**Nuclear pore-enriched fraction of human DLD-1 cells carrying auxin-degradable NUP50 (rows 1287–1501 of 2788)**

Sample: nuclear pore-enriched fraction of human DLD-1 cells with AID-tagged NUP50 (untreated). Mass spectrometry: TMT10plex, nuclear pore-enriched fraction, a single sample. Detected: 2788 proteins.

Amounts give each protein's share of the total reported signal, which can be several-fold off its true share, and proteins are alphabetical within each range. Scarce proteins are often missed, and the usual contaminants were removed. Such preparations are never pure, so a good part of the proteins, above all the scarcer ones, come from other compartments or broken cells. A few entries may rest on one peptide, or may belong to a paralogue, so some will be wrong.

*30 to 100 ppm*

| gene | usual location |
| --- | --- |
| ABCC4 | basolateral cell membrane and apical cell membrane |
| ABCD3 | peroxisome |
| ABCF2 |  |
| ACAA2 | mitochondrion |
| ACOT13 | cytoplasm and cytosol |
| ACTBL2 | cytoplasm and cytoskeleton |
| ACTG2 | cytoplasm and cytoskeleton |
| ACTN1 | cytoplasm and cytoskeleton |
| ACTR8 | nucleus and chromosome |
| ADNP2 | nucleus |
| AGFG1 | nucleus and cytoplasmic vesicle |
| AGO2 | cytoplasm and p-body |
| ANLN | nucleus and cytoplasm |
| APOBEC3C | nucleus and cytoplasm |
| ARHGAP21 | Golgi and cell junction |
| ARHGAP35 | cytoplasm and cytoskeleton |
| ARHGEF2 | cytoplasm and cytoskeleton |
| ARID4A | nucleus |
| ATF7IP | nucleus |
| ATP5F1A | mitochondrion and cell membrane |
| BABAM1 | cytoplasm and nucleus |
| BABAM2 | cytoplasm and nucleus |
| BAP1 | cytoplasm and nucleus |
| BARD1 | nucleus |
| BAZ2A | nucleus and nucleolus |
| BCL7C |  |
| BCOR | nucleus |
| BOP1 | nucleus and nucleolus |
| BRCA1 | nucleus and chromosome |
| CCNT1 | nucleus |
| CCT6A | cytoplasm |
| CDC42 | cell membrane and cytoplasm |
| CDCA8 | nucleus and nucleolus |
| CDK9 | nucleus and cytoplasm |
| CEBPB | nucleus and cytoplasm |
| CEMIP | nucleus and cytoplasm |
| CEP120 | cytoplasm and cytoskeleton |
| CEP135 | cytoplasm and cytoskeleton |
| CHD9 | cytoplasm and nucleus |
| CHTOP | nucleus and nucleolus |
| CKAP2 | cytoplasm and cytoskeleton |
| CLK3 | nucleus and cytoplasm |
| CLTA | cytoplasmic vesicle membrane and membrane |
| CMSS1 |  |
| COLGALT1 | endoplasmic reticulum |
| CORO7 | Golgi and cytoplasmic vesicle |
| CTSD | lysosome and melanosome |
| CXADR | cell membrane and basolateral cell membrane |
| CYCS | mitochondrion |
| DARS2 | mitochondrion |
| DHX33 | nucleus and nucleolus |
| DHX38 | nucleus |
| DHX8 | nucleus |
| DLST | mitochondrion and nucleus |
| DSC2 | cell membrane and cell junction |
| DTD1 | nucleus and cytoplasm |
| EDC3 | cytoplasm and p-body |
| EEA1 | cytoplasm and early endosome membrane |
| EEFSEC | cytoplasm and nucleus |
| EIF3J | cytoplasm |
| EIF4A1 | cytoplasm and perinuclear region |
| EIF4G1 | cytoplasm and nucleus |
| EMSY | nucleus |
| EPB41L5 | cytoplasm and cell junction |
| EPC1 | nucleus and cytoplasm |
| EPS8L3 | cytoplasm |
| EXOSC4 | cytoplasm and nucleus |
| FAM91A1 | Golgi and cytoplasmic vesicle |
| FGD6 | cytoplasm and cytoskeleton |
| GART |  |
| GFPT1 |  |
| GLE1 | nucleus and cytoplasm |
| GPC1 | cell membrane and endosome |
| GTF2F1 | nucleus |
| GTF2F2 | nucleus |
| GTPBP4 | nucleus and nucleolus |
| HADHB | mitochondrion and endoplasmic reticulum |
| HDGFL2 | nucleus and cytoplasm |
| HDGFL3 | nucleus |
| HNRNPF | nucleus and nucleoplasm |
| HSDL2 | peroxisome and mitochondrion |
| HYOU1 | endoplasmic reticulum |
| IBTK | cytoplasm and membrane |
| ING3 | nucleus |
| INO80 | cytoplasm and nucleus |
| IRS1 | cytoplasm and nucleus |
| ISY1 | nucleus |
| ITPR2 | endoplasmic reticulum and cytoplasmic vesicle |
| ITSN2 | cytoplasm |
| JADE3 |  |
| KANSL2 | nucleus and mitochondrion |
| KANSL3 | nucleus and mitochondrion |
| KHSRP | nucleus and cytoplasm |
| KIN | nucleus and cytoplasm |
| KLC1 | cell projection and growth cone |
| KLHL7 | nucleus and cytoplasm |
| KNOP1 | nucleus and nucleolus |
| L3MBTL2 | nucleus |
| L3MBTL3 | nucleus |
| LARP7 | nucleus and nucleoplasm |
| LBR | nucleus and endoplasmic reticulum |
| LDHA | cytoplasm |
| LRCH1 | cytoplasm |
| LRIF1 | chromosome and nucleus |
| LRRFIP1 | nucleus and cytoplasm |
| LSM14A | cytoplasm and p-body |
| LYN | cell membrane and nucleus |
| MAGT1 | cell membrane and endoplasmic reticulum |
| MARK3 | cell membrane and cell projection |
| MBD3 | nucleus and chromosome |
| MED20 | nucleus |
| MED24 | nucleus |
| MINK1 | cytoplasm and postsynaptic density |
| MLF2 | cytoplasm and nucleus |
| MORF4L2 | nucleus |
| MRM3 | mitochondrion |
| MTHFD1L | mitochondrion |
| MTMR10 |  |
| NCBP3 | nucleus and cytoplasm |
| NCKIPSD | nucleus |
| NDUFS1 | mitochondrion |
| NFX1 | nucleus |
| NHERF1 | cytoplasm and apical cell membrane |
| NKAP | nucleus |
| NOSIP | cytoplasm and nucleus |
| NRF1 | nucleus |
| NUP42 | nucleus and nuclear pore complex |
| OGT | nucleus and cytoplasm |
| ORC1 | nucleus |
| OTUD4 | cytoplasm and nucleus |
| PABPC4 | cytoplasm |
| PABPN1 | nucleus and cytoplasm |
| PAICS |  |
| PAK1IP1 | nucleus and nucleolus |
| PAPSS2 |  |
| PARP9 | cytoplasm and cytosol |
| PATZ1 | nucleus |
| PAXIP1 | nucleus and chromosome |
| PCGF2 | nucleus |
| PELP1 | nucleus and nucleolus |
| PHF1 | nucleus and cytoplasm |
| PHF10 | nucleus |
| PHF20L1 | nucleus |
| PHRF1 |  |
| POGLUT1 | endoplasmic reticulum |
| POLA1 | nucleus and cytoplasm |
| POLE3 | nucleus |
| POLR1E | nucleus and nucleolus |
| POLR2F | nucleus and nucleolus |
| PRKACA | cytoplasm and cell membrane |
| PRKRIP1 | nucleus and nucleolus |
| PSMD1 |  |
| PUM3 | nucleus and nucleolus |
| QSOX1 | Golgi and secreted |
| RAC1 | cell membrane and melanosome |
| RALGAPA1 | cytoplasm and nucleus |
| RALGAPB |  |
| RBM10 | nucleus |
| RCOR3 | nucleus |
| REXO4 | nucleus and nucleolus |
| RPL12 | cytoplasm |
| RPL15 | cytoplasm |
| RPL17 | cytoplasm |
| RPL18A | cytoplasm |
| RPN2 | endoplasmic reticulum |
| RPS13 | cytoplasm and nucleus |
| RPS18 | cytoplasm |
| RPS20 | cytoplasm |
| RPS5 | cytoplasm and nucleus |
| RRS1 | nucleus and nucleolus |
| S100A10 |  |
| SAP130 | nucleus |
| SEPTIN6 | cytoplasm and cytoskeleton |
| SET | cytoplasm and cytosol |
| SETDB1 | nucleus and cytoplasm |
| SFSWAP | nucleus |
| SHOC2 | cytoplasm and nucleus |
| SHROOM2 | apical cell membrane and cell junction |
| SLAIN2 | cytoplasm and cytoskeleton |
| SLC25A3 | mitochondrion |
| SMPDL3B | secreted and cell membrane |
| SNIP1 | nucleus |
| SNTB1 | cell membrane and sarcolemma |
| SNTB2 | membrane and cytoplasmic vesicle |
| SPAG9 | cytoplasm and perinuclear region |
| SRGAP1 |  |
| STEEP1 | cytoplasm and endoplasmic reticulum |
| SUMO2 | nucleus and pml body |
| SUPT20H | nucleus |
| SUPT4H1 | nucleus |
| SYNJ2 | cytoplasm and cell membrane |
| SYTL2 | cytoplasm and cell membrane |
| TAF5L | nucleus |
| TAF9B | nucleus |
| TAOK3 | cytoplasm and cell membrane |
| TBP | nucleus |
| TCP1 | cytoplasm and cytosol |
| TGFB2 | secreted and extracellular space |
| THBS1 | secreted and cell surface |
| TKT |  |
| TMEM201 | nucleus and cytoplasm |
| TNRC18 |  |
| TOP3B |  |
| TRIM56 | cytoplasm |
| TSR1 | nucleus and nucleolus |
| TUBG1 | cytoplasm and cytoskeleton |
| TWF2 | cytoplasm and cytoskeleton |
| USP36 | nucleus and nucleolus |
| WDHD1 | nucleus and nucleoplasm |
| WDR20 | cytoplasm and nucleus |
| WDR59 | lysosome |
| WRAP53 | nucleus and cajal body |
| YEATS4 | nucleus |
| YES1 | cell membrane and cytoplasm |
| ZNF217 | nucleus |